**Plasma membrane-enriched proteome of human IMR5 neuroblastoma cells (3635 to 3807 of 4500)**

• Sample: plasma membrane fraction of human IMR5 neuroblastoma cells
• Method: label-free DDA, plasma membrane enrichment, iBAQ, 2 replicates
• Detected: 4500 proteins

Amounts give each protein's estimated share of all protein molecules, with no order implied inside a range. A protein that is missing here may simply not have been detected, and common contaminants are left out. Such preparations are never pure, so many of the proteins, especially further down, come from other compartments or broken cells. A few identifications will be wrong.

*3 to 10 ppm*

| symbol | protein name |
| --- | --- |
| ANO8 | Anoctamin-8 |
| CD2AP | CD2-associated protein |
| DNAJB4 | DnaJ homolog subfamily B member 4 |
| EEFSEC | Selenocysteine-specific elongation factor |
| GALNS | N-acetylgalactosamine-6-sulfatase |
| GYS1 | Glycogen [starch] synthase, muscle |
| IMP4 | U3 small nucleolar ribonucleoprotein protein IMP4 |
| IPO11 | Importin-11 |
| MLX | Max-like protein X |
| NAPEPLD | N-acyl-phosphatidylethanolamine-hydrolyzing phospholipase D |
| PALD1 | Paladin |
| PLPP1 | Phospholipid phosphatase 1 |
| RIOK2 | Serine/threonine-protein kinase RIO2 |
| RSF1 | Remodeling and spacing factor 1 |
| TNS3 | Tensin-3 |
| VPS33B | Vacuolar protein sorting-associated protein 33B |

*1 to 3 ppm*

| gene | description |
| --- | --- |
| ADAM11 | Disintegrin and metalloproteinase domain-containing protein 11 |
| AFG2A | ATPase family gene 2 protein homolog A |
| ARFIP2 | Arfaptin-2 |
| ARHGEF11 | Rho guanine nucleotide exchange factor 11 |
| ARHGEF28 | Rho guanine nucleotide exchange factor 28 |
| ASPSCR1 | Tether containing UBX domain for GLUT4 |
| ATG7 | Ubiquitin-like modifier-activating enzyme ATG7 |
| ATP8B2 | Phospholipid-transporting ATPase ID |
| BIN1 | Myc box-dependent-interacting protein 1 |
| BRAT1 | Integrator complex assembly factor BRAT1 |
| C2orf72 | Uncharacterized protein C2orf72 |
| CCDC124 | Coiled-coil domain-containing protein 124 |
| CCNT1 | Cyclin-T1 |
| CDC16 | Cell division cycle protein 16 homolog |
| CDC42EP3 | Cdc42 effector protein 3 |
| CHST2 | Carbohydrate sulfotransferase 2 |
| CLIP2 | CAP-Gly domain-containing linker protein 2 |
| CLIP3 | CAP-Gly domain-containing linker protein 3 |
| CLUH | Clustered mitochondria protein homolog |
| COG6 | Conserved oligomeric Golgi complex subunit 6 |
| CPSF2 | Cleavage and polyadenylation specificity factor subunit 2 |
| CSGALNACT2 | Chondroitin sulfate N-acetylgalactosaminyltransferase 2 |
| CTPS2 | CTP synthase 2 |
| CUL4A | Cullin-4A |
| CWC27 | Spliceosome-associated protein CWC27 homolog |
| CYP2U1 | Cytochrome P450 2U1 |
| DDX27 | Probable ATP-dependent RNA helicase DDX27 |
| DDX54 | ATP-dependent RNA helicase DDX54 |
| DHTKD1 | 2-oxoadipate dehydrogenase complex component E1 |
| DHX38 | Pre-mRNA-splicing factor ATP-dependent RNA helicase PRP16 |
| DMD | Dystrophin |
| EIF2AK3 | Eukaryotic translation initiation factor 2-alpha kinase 3 |
| EIPR1 | EARP and GARP complex-interacting protein 1 |
| EMG1 | Ribosomal RNA small subunit methyltransferase NEP1 |
| EXOC6B | Exocyst complex component 6B |
| EXOSC7 | Exosome complex component RRP42 |
| EXT1 | Exostosin-1 |
| FBXL2 | F-box/LRR-repeat protein 2 |
| FBXO41 | F-box only protein 41 |
| FECH | Ferrochelatase, mitochondrial |
| FMN1 | Formin-1 |
| FNTA | Protein farnesyltransferase/geranylgeranyltransferase type-1 subunit alpha |
| FOCAD | Focadhesin |
| FSTL1 | Follistatin-related protein 1 |
| GAK | Cyclin-G-associated kinase |
| GON7 | EKC/KEOPS complex subunit GON7 |
| GORAB | RAB6-interacting golgin |
| HAGH | Hydroxyacylglutathione hydrolase, mitochondrial |
| HBS1L | HBS1-like protein |
| HDDC2 | 5'-deoxynucleotidase HDDC2 |
| HEATR1 | HEAT repeat-containing protein 1 |
| HEG1 | Protein HEG homolog 1 |
| HPCA | Neuron-specific calcium-binding protein hippocalcin |
| IARS2 | Isoleucine--tRNA ligase, mitochondrial |
| IDE | Insulin-degrading enzyme |
| IQGAP2 | Ras GTPase-activating-like protein IQGAP2 |
| IQSEC1 | IQ motif and SEC7 domain-containing protein 1 |
| ITGB1BP1 | Integrin beta-1-binding protein 1 |
| JMJD6 | Bifunctional arginine demethylase and lysyl-hydroxylase JMJD6 |
| KCNH7 | Voltage-gated inwardly rectifying potassium channel KCNH7 |
| KEAP1 | Kelch-like ECH-associated protein 1 |
| KIF15 | Kinesin-like protein KIF15 |
| KIF23 | Kinesin-like protein KIF23 |
| KIF2C | Kinesin-like protein KIF2C |
| KLHDC7B | Kelch domain-containing protein 7B |
| KLHL13 | Kelch-like protein 13 |
| LAS1L | Ribosomal biogenesis protein LAS1L |
| LGR4 | Leucine-rich repeat-containing G-protein coupled receptor 4 |
| LMF1 | Lipase maturation factor 1 |
| LONP2 | Lon protease homolog 2, peroxisomal |
| LRP6 | Low-density lipoprotein receptor-related protein 6 |
| LRRN2 | Leucine-rich repeat neuronal protein 2 |
| LSM14B | Protein LSM14 homolog B |
| MARK2 | Serine/threonine-protein kinase MARK2 |
| MCRIP1 | Mapk-regulated corepressor-interacting protein 1 |
| MED23 | Mediator of RNA polymerase II transcription subunit 23 |
| MFSD14B/MFSD14CP | Hippocampus abundant transcript-like protein 1 |
| MIOS | GATOR2 complex protein MIOS |
| MON1A | Vacuolar fusion protein MON1 homolog A |
| MPI | Mannose-6-phosphate isomerase |
| MRPL15 | Large ribosomal subunit protein uL15m |
| MRPL40 | Large ribosomal subunit protein mL40 |
| MRPS28 | Small ribosomal subunit protein bS1m |
| MRPS31 | Small ribosomal subunit protein mS31 |
| NAALAD2 | N-acetylated-alpha-linked acidic dipeptidase 2 |
| NCK2 | Cytoplasmic protein NCK2 |
| NEDD1 | Protein NEDD1 |
| NEFL | Neurofilament light polypeptide |
| NEK9 | Serine/threonine-protein kinase Nek9 |
| NEMF | Ribosome quality control complex subunit NEMF |
| NETO2 | Neuropilin and tolloid-like protein 2 |
| NOL10 | Nucleolar protein 10 |
| NOP9 | Nucleolar protein 9 |
| NSMCE4A | Non-structural maintenance of chromosomes element 4 homolog A |
| NT5DC2 | 5'-nucleotidase domain-containing protein 2 |
| NXPE3 | NXPE family member 3 |
| OGFR | Opioid growth factor receptor |
| OSBPL3 | Oxysterol-binding protein-related protein 3 |
| OSTF1 | Osteoclast-stimulating factor 1 |
| PAIP1 | Polyadenylate-binding protein-interacting protein 1 |
| PDE10A | cAMP and cAMP-inhibited cGMP 3',5'-cyclic phosphodiesterase 10A |
| PDE3B | cGMP-inhibited 3',5'-cyclic phosphodiesterase 3B |
| PDXK | Pyridoxal kinase |
| PI4KB | Phosphatidylinositol 4-kinase beta |
| PIK3C3 | Phosphatidylinositol 3-kinase catalytic subunit type 3 |
| PLCD1 | 1-phosphatidylinositol 4,5-bisphosphate phosphodiesterase delta-1 |
| PLCD4 | 1-phosphatidylinositol 4,5-bisphosphate phosphodiesterase delta-4 |
| PNPLA8 | Calcium-independent phospholipase A2-gamma |
| POLR1G | DNA-directed RNA polymerase I subunit RPA34 |
| PPFIA3 | Liprin-alpha-3 |
| PRPF40A | Pre-mRNA-processing factor 40 homolog A |
| PRPS2 | Ribose-phosphate pyrophosphokinase 2 |
| RIMOC1 | RAB7A-interacting MON1-CCZ1 complex subunit 1 |
| RIPOR1 | Rho family-interacting cell polarization regulator 1 |
| ROCK2 | Rho-associated protein kinase 2 |
| RPTOR | Regulatory-associated protein of mTOR |
| SCAP | Sterol regulatory element-binding protein cleavage-activating protein |
| SCRN3 | Secernin-3 |
| SEC24A | Protein transport protein Sec24A |
| SEC31A | Protein transport protein Sec31A |
| SERINC3 | Serine incorporator 3 |
| SGPP1 | Sphingosine-1-phosphate phosphatase 1 |
| SLC22A5 | Organic cation/carnitine transporter 2 |
| SLITRK5 | SLIT and NTRK-like protein 5 |
| SMARCE1 | SWI/SNF-related matrix-associated actin-dependent regulator of chromatin subfamily E member 1 |
| SMO | Protein smoothened |
| SNAP91 | Clathrin coat assembly protein AP180 |
| SNF8 | Vacuolar-sorting protein SNF8 |
| SNX16 | Sorting nexin-16 |
| SPAST | Spastin |
| SREK1 | Splicing regulatory glutamine/lysine-rich protein 1 |
| SRGAP2 | SLIT-ROBO Rho GTPase-activating protein 2 |
| STAT1 | Signal transducer and activator of transcription 1-alpha/beta |
| STAU2 | Double-stranded RNA-binding protein Staufen homolog 2 |
| STC2 | Stanniocalcin-2 |
| STON2 | Stonin-2 |
| TAF10 | Transcription initiation factor TFIID subunit 10 |
| TELO2 | Telomere length regulation protein TEL2 homolog |
| THOC5 | THO complex subunit 5 |
| TMEM131 | Transmembrane protein 131 |
| TMEM44 | Transmembrane protein 44 |
| TMF1 | TATA element modulatory factor |
| TOM1 | Target of Myb1 membrane trafficking protein |
| TRIM32 | E3 ubiquitin-protein ligase TRIM32 |
| TRIP4 | Activating signal cointegrator 1 |
| TXNL4A | Thioredoxin-like protein 4A |
| ULBP1 | UL16-binding protein 1 |
| USP9X | Ubiquitin carboxyl-terminal hydrolase 9X |
| VAC14 | Protein VAC14 homolog |
| VPS35L | VPS35 endosomal protein-sorting factor-like |
| VPS41 | Vacuolar protein sorting-associated protein 41 homolog |
| WASF3 | Actin-binding protein WASF3 |
| WDR75 | WD repeat-containing protein 75 |
| YARS2 | Tyrosine--tRNA ligase, mitochondrial |
| YRDC | Threonylcarbamoyl-AMP synthase |
| ZNF326 | DBIRD complex subunit ZNF326 |
| ZNF330 | Zinc finger protein 330 |